# NCU04314, STF2-like protein in Neurospora crassa

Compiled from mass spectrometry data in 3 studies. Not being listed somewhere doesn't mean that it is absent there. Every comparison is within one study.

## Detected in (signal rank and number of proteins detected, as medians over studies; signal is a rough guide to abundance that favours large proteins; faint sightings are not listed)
- conidia  rank 790 of 3600 (1 study)
- cultured cells  rank 1300 of 3200 (2 studies, 710 to 1800)
- mycelium  rank 1900 of 3600 (1 study)